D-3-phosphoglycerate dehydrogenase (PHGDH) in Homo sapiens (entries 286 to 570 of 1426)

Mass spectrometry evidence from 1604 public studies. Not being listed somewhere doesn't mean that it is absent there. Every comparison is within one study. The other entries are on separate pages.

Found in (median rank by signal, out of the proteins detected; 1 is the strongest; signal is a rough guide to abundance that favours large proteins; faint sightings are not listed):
- Huh7 cells (Homo sapiens with Severe acute respiratory syndrome coronavirus 2)	#320 of 5900 (2 studies, 140 to 490)
- HFFF-TERT fibroblasts (Homo sapiens with Human betaherpesvirus 5)	#350 of 7000 (2 studies, 230 to 470)
- CD4+ CAR-T cells	#300 of 5100 (1 study)
- bladder cancer cell lines	#290 of 4900 (1 study)
- NLF cells	#250 of 3600 (1 study)
- WPMY-1 cells	#230 of 3100 (1 study)
- N/TERT keratinocytes	#290 of 4700 (1 study)
- HepAD38 cells	#280 of 4400 (1 study)
- mobilized peripheral blood CD34+ cells	#380 of 8300 (1 study)
- hepatic progenitor cells	#250 of 3400 (1 study)
- double-positive cells	#320 of 5800 (1 study)
- differentiated neurons	#240 of 3200 (1 study)
- MCF7-TR cells	#150 of 1300 (1 study)
- HK-2 cells (Homo sapiens with Severe acute respiratory syndrome coronavirus 2)	#280 of 4300 (1 study)
- dental pulp stem cells	#280 of 4400 (1 study)
- MM.1S cells	#320 of 5600 (8 studies, middle half 300 to 650)
- meibomian gland carcinoma cells	#260 of 3800 (1 study)
- iPSC-derived cortical neurons	#320 of 5500 (2 studies, 130 to 510)
- articular chondrocytes	#270 of 4000 (2 studies, 250 to 300)
- keratinocytes	#280 of 4100 (6 studies, 120 to 590)
- KYSE-270 cells	#400 of 8300 (1 study)
- hippocampal graft (Homo sapiens with Mus musculus)	#390 of 7600 (1 study)
- Kasumi-1 cells	#300 of 4500 (3 studies, 250 to 300)
- KURAMOCHI cells	#320 of 5100 (1 study)
- OCI cells	#240 of 2900 (1 study)
- KBM-7 cells	#380 of 7500 (1 study)
- HFFF-TERT fibroblasts (Homo sapiens with Vaccinia virus)	#370 of 6900 (2 studies, 280 to 470)
- SNU-C5 cells (Homo sapiens with Escherichia coli)	#430 of 9100 (1 study)
- neuroepithelial stem cells	#260 of 3200 (1 study)
- dermal fibroblasts	#330 of 5300 (10 studies, middle half 220 to 670)
- LN-229 cells	#200 of 2000 (2 studies, 140 to 260)
- hTERT RPE-1 cells	#380 of 7100 (3 studies, 160 to 600)
- sensorimotor cortex	#260 of 3200 (1 study)
- organotypic epidermis	#380 of 6700 (1 study)
- SKM-1 cells	#360 of 6000 (1 study)
- UM-UC-3 cells	#300 of 4100 (2 studies, 220 to 370)
- T-ALL cells	#320 of 4800 (2 studies, 130 to 510)
- NCI-H292 cells	#210 of 2000 (1 study)
- skin fibroblasts	#290 of 3900 (10 studies, middle half 140 to 400)
- Hs68 cells	#160 of 1200 (1 study)
- Hs 766T cells	#230 of 2400 (2 studies, 170 to 290)
- teratoma	#270 of 3400 (1 study)
- HFFF2 cells (Homo sapiens with Human betaherpesvirus 5)	#390 of 6800 (1 study)
- BT-474 cells	#360 of 5800 (4 studies, 120 to 720)
- skin organoid epidermis	#400 of 7100 (1 study)
- HEK293A cells	#310 of 4400 (1 study)
- SK-HEP-1 cells	#290 of 3600 (1 study)
- iPSC-derived midbrain dopaminergic neurons	#390 of 6800 (2 studies, 310 to 480)
- SUIT-2 cells	#230 of 2300 (2 studies, 180 to 280)
- tumor	#380 of 6200 (1 study)
- SNU-C5 cells	#430 of 8000 (1 study)
- U-87 MG cells	#350 of 5200 (4 studies, 62 to 940)
- intestinal organoid monolayers (Homo sapiens with microbial community)	#380 of 6300 (1 study)
- premotor cortex	#290 of 3700 (1 study)
- ovarian tumor	#420 of 7300 (3 studies, 200 to 700)
- menstrual blood-derived mesenchymal stem cells	#170 of 1300 (1 study)
- NCI-H929 cells	#450 of 8500 (1 study)
- BEAS-2B cells	#250 of 2500 (3 studies, 200 to 270)
- cerebellar white matter	#150 of 890 (1 study)
- iPSC-derived neuronal cells	#430 of 7600 (1 study)
- pancreatic cancer cells	#400 of 6300 (3 studies, 300 to 460)
- SW48 cells	#290 of 3400 (1 study)
- Burkitt lymphoma tumor	#350 of 4900 (1 study)
- HFF-1 cells	#340 of 4700 (4 studies, 270 to 700)
- SK-MEL-147 cells	#450 of 8000 (1 study)
- PL-21 cells	#380 of 5700 (1 study)
- KG-1a cells	#400 of 6000 (1 study)
- HSMM-C3 cells	#330 of 4100 (1 study)
- SiHa cells (Homo sapiens with Human papillomavirus type 16)	#320 of 3900 (1 study)
- colon organoids	#300 of 3300 (3 studies, 280 to 360)
- melanoma	#450 of 7300 (3 studies, 120 to 530)
- HLE-B3 cells	#360 of 4600 (1 study)
- SNU-423 cells	#420 of 6600 (1 study)
- frontal cortex	#310 of 3500 (6 studies, 180 to 370)
- IGROV1 cells	#380 of 5200 (1 study)
- AML cells	#400 of 5800 (4 studies, 140 to 3100)
- skeletal muscle myotubes	#310 of 3400 (2 studies, 190 to 430)
- OMM2.3 cells	#300 of 3300 (1 study)
- amygdala	#220 of 1700 (1 study)
- CD8+ CAR-T cells	#430 of 6400 (1 study)
- medulloblastoma tumor	#490 of 8300 (1 study)
- K562 cells	#410 of 5900 (24 studies, middle half 290 to 660)
- HSC-6 cells	#300 of 3200 (1 study)
- mesenchymal stem cells	#370 of 4800 (4 studies, 120 to 580)
- SNU-475 cells	#170 of 1000 (1 study)
- HFE145 cells	#260 of 2400 (1 study)
- Calu-3 cells (Homo sapiens with Severe acute respiratory syndrome coronavirus 2)	#460 of 7400 (4 studies, 320 to 760)
- A549-hACE2 cells (Homo sapiens with Severe acute respiratory syndrome coronavirus 2)	#450 of 6700 (1 study)
- HFF cells infected with parasites (Toxoplasma gondii with Homo sapiens)	#350 of 4000 (1 study)
- cerebral cortex	#370 of 4600 (6 studies, 180 to 620)
- HCT116 cells	#400 of 5300 (33 studies, middle half 280 to 560)
- EA.hy926 cells	#490 of 7900 (2 studies, 430 to 550)
- A549-hACE2 cells	#460 of 6700 (1 study)
- endometrium	#350 of 4000 (1 study)
- cervix	#120 of 460 (1 study)
- CD34+ bone marrow cells	#360 of 4100 (1 study)
- HD-MB03 cells	#370 of 4300 (2 studies, 140 to 600)
- OCI-AML3 cells	#370 of 4300 (3 studies, 120 to 1400)
- RH36 cells	#370 of 4300 (1 study)
- breast lobules	#170 of 900 (1 study)
- DU145 cells	#450 of 6200 (2 studies, 330 to 570)
- prostate	#290 of 2500 (4 studies, 140 to 350)
- epidermis of skin equivalent	#350 of 3700 (1 study)
- BeWo b30 cells	#370 of 4000 (1 study)
- BLM cells	#510 of 7700 (1 study)
- HFFF2 cells	#480 of 6700 (1 study)
- pancreatic islets	#410 of 4700 (3 studies, 130 to 410)
- HEL cells	#440 of 5500 (1 study)
- LGG275 astrocytoma cells	#440 of 5300 (1 study)
- liver microtissues	#220 of 1300 (1 study)
- nasal epithelium ALI culture	#400 of 4300 (1 study)
- kidney tubular epithelial cells	#580 of 9200 (1 study)
- fibroblasts (Homo sapiens with Murine respirovirus)	#520 of 7300 (1 study)
- brain endothelial cells	#560 of 8500 (1 study)
- SW480 cells	#490 of 6500 (9 studies, middle half 360 to 620)
- NBL-S cells	#380 of 3900 (1 study)
- cartilage chondrocytes	#340 of 3100 (1 study)
- HMy2.C1R cells	#540 of 7700 (1 study)
- MCF7 cells	#400 of 4200 (35 studies, middle half 200 to 780)
- hTERT-BJ-5ta fibroblasts	#300 of 2300 (1 study)
- SW480 and SW620 cells	#380 of 3700 (1 study)
- RD cells (Homo sapiens with Enterovirus A71)	#320 of 2600 (1 study)
- skin	#310 of 2400 (14 studies, middle half 250 to 380)
- HCC827 cells	#420 of 4500 (2 studies, 250 to 580)
- midbrain organoids	#410 of 4400 (2 studies, 400 to 430)
- OCI-AML5 cells	#480 of 5900 (1 study)
- myoblasts (Homo sapiens with Zika virus)	#360 of 3300 (1 study)
- BT40 cells	#430 of 4600 (1 study)
- nasal epithelium ALI culture (Homo sapiens with Severe acute respiratory syndrome coronavirus 2)	#420 of 4300 (1 study)
- epidermis	#270 of 1900 (5 studies, 120 to 320)
- intrahepatic cholangiocarcinoma cell lines	#330 of 2700 (1 study)
- THP-1 macrophages	#410 of 4000 (10 studies, middle half 310 to 640)
- tumor pericytes	#480 of 5600 (1 study)
- iPSC-derived neural stem cells (Homo sapiens with Zika virus)	#250 of 1500 (1 study)
- VCaP cells	#520 of 6300 (2 studies, 500 to 540)
- visceral adipose tissue	#310 of 2300 (3 studies, 220 to 350)
- HBEC3-KT cells	#450 of 4600 (1 study)
- DKFZ-BT40 cells	#490 of 5600 (1 study)
- testis	#410 of 3900 (2 studies, 290 to 530)
- MDA-MB-231-LM2 cells	#500 of 5600 (1 study)
- kidney cortex	#370 of 3100 (3 studies, 300 to 580)
- MIA PaCa-2 cells	#480 of 5100 (13 studies, middle half 380 to 700)
- H460 cells	#460 of 4800 (2 studies, 68 to 860)
- cerebellum	#410 of 3700 (5 studies, 250 to 600)
- iPSC-derived neural stem cells	#260 of 1500 (1 study)
- temporal lobe	#420 of 3800 (1 study)
- iPSC-derived dopaminergic neurons	#640 of 8800 (1 study)
- cardiac fibroblasts	#390 of 3200 (2 studies, 360 to 410)
- cortical plate	#350 of 2600 (1 study)
- HT-29 cells	#600 of 7500 (5 studies, 160 to 2000)
- neuroblastoma cells	#270 of 1600 (3 studies, 200 to 400)
- MO3.13 cells	#300 of 1800 (4 studies, 190 to 320)
- SUM159PT cells	#520 of 5600 (5 studies, 190 to 1000)
- craniopharyngioma	#420 of 3600 (1 study)
- MFM223 and MDA-MB-231 cells	#580 of 6900 (1 study)
- pancreatic stellate cells	#360 of 2600 (2 studies, 56 to 660)
- fibroblasts	#530 of 5700 (6 studies, 140 to 610)
- PC-3 and PC-3M cells	#360 of 2600 (1 study)
- MRC-5 cells	#420 of 3500 (3 studies, 180 to 650)
- HFFF-TERT fibroblasts (Homo sapiens with human cytomegalovirus)	#530 of 5800 (1 study)
- iPSC-derived cardiomyocytes	#480 of 4600 (8 studies, middle half 170 to 550)
- luminal progenitor cells	#540 of 5800 (1 study)
- IMR-90 cells	#610 of 7500 (1 study)
- dorsolateral prefrontal cortex	#380 of 2800 (1 study)
- bone marrow mesenchymal progenitor cells	#420 of 3500 (1 study)
- HFF-1 cells (Homo sapiens with Human betaherpesvirus 5)	#500 of 5100 (1 study)
- Panc-1 cells	#530 of 5600 (8 studies, middle half 370 to 710)
- parietal cortex	#430 of 3700 (1 study)
- glioma stem cells	#600 of 7000 (3 studies, 230 to 850)
- foreskin fibroblasts	#390 of 3000 (3 studies, 270 to 810)
- SK-N-SH cells (Homo sapiens with West Nile virus)	#400 of 3200 (1 study)
- occipital cortex	#440 of 3800 (1 study)
- CHLA-266 cells	#380 of 2700 (1 study)
- RKO cells	#520 of 5200 (9 studies, middle half 450 to 780)
- anus	#360 of 2600 (1 study)
- spinal cord	#210 of 820 (1 study)
- DKFZ-BT66 cells	#550 of 5700 (1 study)
- astrocytes	#460 of 4000 (3 studies, 78 to 1500)
- SK-MEL-239 cells	#500 of 4700 (1 study)
- SK-N-SH cells (Homo sapiens with Japanese encephalitis virus)	#410 of 3200 (1 study)
- KGN cells	#470 of 4100 (3 studies, 300 to 520)
- giant cell tumor of bone cells	#620 of 7000 (1 study)
- HEL92.1.7 cells	#560 of 5800 (1 study)
- hepatocyte spheroids	#420 of 3200 (3 studies, 210 to 480)
- breast	#350 of 2300 (6 studies, 280 to 690)
- iPSC-derived neural stem cells (Homo sapiens with Dengue virus)	#290 of 1500 (1 study)
- gastric cancer cell lines	#640 of 7500 (1 study)
- iPSC-derived cardioids	#500 of 4600 (1 study)
- aortic endothelial cells	#690 of 8600 (1 study)
- LN-18 cells	#360 of 2300 (1 study)
- infrarenal aorta	#360 of 2300 (1 study)
- SW620 cells	#530 of 5000 (6 studies, 360 to 720)
- SW1710 cells	#380 of 2500 (1 study)
- MCF10A cells	#450 of 3400 (11 studies, middle half 370 to 850)
- thoracic aorta	#630 of 6800 (1 study)
- OV231 cells	#650 of 7200 (1 study)
- SK-N-SH cells (Homo sapiens with Severe acute respiratory syndrome coronavirus 2)	#530 of 4600 (1 study)
- cardiac organoids	#570 of 5200 (2 studies, 480 to 650)
- HFE cells	#320 of 1700 (1 study)
- iris	#420 of 2800 (1 study)
- HFF-1 cells (Homo sapiens with Monkeypox virus)	#440 of 3000 (1 study)
- bone marrow leukemic blasts	#370 of 2200 (1 study)
- proximal tubular epithelial cells	#640 of 6400 (1 study)
- MEG-01 cells	#680 of 7300 (2 studies, 110 to 1300)
- temporal artery	#520 of 4200 (1 study)
- MRC-5 cells (Homo sapiens with Simian adenovirus Y25 with Severe acute respiratory syndrome coronavirus 2)	#620 of 5900 (1 study)
- striatum	#240 of 840 (1 study)
- neurons	#620 of 5800 (1 study)
- SK-N-SH cells	#470 of 3300 (1 study)
- brain parenchyma	#200 of 570 (1 study)
- ARPE-19 cells	#670 of 6600 (2 studies, 410 to 920)
- HCT-15 cells	#630 of 5900 (2 studies, 430 to 830)
- trigeminal ganglion	#390 of 2300 (1 study)
- air-liquid interface bronchial epithelial cultures (Homo sapiens with Rhinovirus C)	#360 of 1900 (1 study)
- RC-K8 cells	#740 of 7800 (1 study)
- RT-112 cells	#420 of 2600 (2 studies, 210 to 640)
- esophagus	#440 of 2800 (6 studies, 360 to 880)
- stratum corneum	#500 of 3500 (1 study)
- cardiac microtissue	#480 of 3300 (1 study)
- brain capillary	#170 of 390 (1 study)
- subcutaneous adipose tissue	#470 of 3100 (4 studies, 160 to 550)
- NB4 cells	#590 of 4900 (2 studies, 460 to 720)
- Tig120 fibroblasts	#500 of 3500 (1 study)
- BT12 cells	#410 of 2400 (1 study)
- HPAC cells	#420 of 2400 (3 studies, 88 to 430)
- uterine fluid	#420 of 2400 (1 study)
- limbal epithelial stem cells	#550 of 4100 (1 study)
- pancreatic cancer cell lines	#510 of 3500 (1 study)
- synovial fibroblasts	#550 of 4100 (2 studies, 270 to 830)
- skin dermal-epidermal junction	#260 of 920 (1 study)
- cancer cell lines	#730 of 6900 (2 studies, 260 to 1200)
- THP-1 macrophages (Homo sapiens with Vaccinia virus)	#750 of 7200 (1 study)
- breast tumor	#500 of 3200 (9 studies, middle half 380 to 710)
- nasal mucosa	#440 of 2400 (2 studies, 260 to 610)
- HT-1080 cells	#630 of 5000 (5 studies, 270 to 1000)
- TIG-3 cells	#730 of 6700 (1 study)
- stem cell-derived cerebral organoids	#660 of 5600 (1 study)
- C-28/I2 cells	#550 of 3800 (1 study)
- pericytes (Homo sapiens with Severe acute respiratory syndrome coronavirus 2)	#720 of 6500 (1 study)
- Calu-3 cells	#780 of 7400 (2 studies, 370 to 1200)
- VM-Cub-1 cells	#440 of 2400 (1 study)
- Mono-Mac-6 cells	#700 of 6000 (1 study)
- H1792 cells	#490 of 2900 (1 study)
- RPMI-8226 cells	#720 of 6200 (2 studies, 120 to 1300)
- MM6 cells	#700 of 5900 (1 study)
- GSC456 glioblastoma stem cells	#770 of 7000 (1 study)
- appendix	#410 of 2000 (1 study)
- KG-1 cells	#720 of 6000 (1 study)
- lung adenocarcinoma cells	#700 of 5600 (3 studies, 220 to 1700)
- bone marrow plasma cells	#650 of 4900 (2 studies, 390 to 920)
- NCI-H1568 cells	#790 of 7200 (1 study)
- bronchoalveolar lavage fluid	#640 of 4600 (1 study)
- meninges	#490 of 2800 (2 studies, 320 to 660)
- Patu-T cells	#490 of 2800 (1 study)
- NUGC cells	#440 of 2200 (1 study)
- A549 cells	#740 of 6200 (32 studies, middle half 500 to 960)
- embryo	#330 of 1200 (1 study)
- ACHN cells	#550 of 3400 (1 study)
- cerebellar cortex	#320 of 1100 (2 studies, 270 to 370)
- pericytes	#770 of 6500 (1 study)
- CHME3 cells	#590 of 3800 (1 study)
- skeletal muscle organoids	#290 of 920 (1 study)
- trophectoderm stem cells	#530 of 3000 (1 study)
- osteoblasts	#810 of 7100 (1 study)
- AMO-1 cells	#610 of 3900 (2 studies, 230 to 990)
- ovarian carcinoma	#650 of 4400 (1 study)
- pericytes (Homo sapiens with Human immunodeficiency virus 1 with Severe acute respiratory syndrome coronavirus 2)	#790 of 6500 (1 study)
- urinary bladder	#540 of 3100 (2 studies, 300 to 780)
- liver sinusoidal endothelial cells	#810 of 6800 (1 study)
- liver spheroids	#600 of 3700 (2 studies)
- PEO1 cells	#780 of 6300 (1 study)
- ovary	#590 of 3600 (2 studies, 580 to 600)
- renal proximal tubular epithelial cells	#860 of 7500 (1 study)
- cerebral arteries	#200 of 430 (1 study)
- bone marrow mesenchymal stem cells	#620 of 4000 (3 studies, 290 to 990)
- colon submucosa/wall	#550 of 3000 (1 study)
- glomeruli	#590 of 3400 (2 studies, 370 to 800)
- HCC38 cells	#310 of 960 (1 study)
- A549 cells (Homo sapiens with Simian adenovirus Y25 with Severe acute respiratory syndrome coronavirus 2)	#810 of 6400 (1 study)
- SU.86.86 cells	#900 of 7900 (1 study)
- cortical neurons	#470 of 2200 (1 study)
- prefrontal cortex	#410 of 1600 (3 studies, 280 to 420)
- EBC-1 cells	#720 of 5000 (2 studies, 660 to 770)
- SET-2 cells	#790 of 5900 (1 study)
- dermis	#490 of 2300 (3 studies, 340 to 570)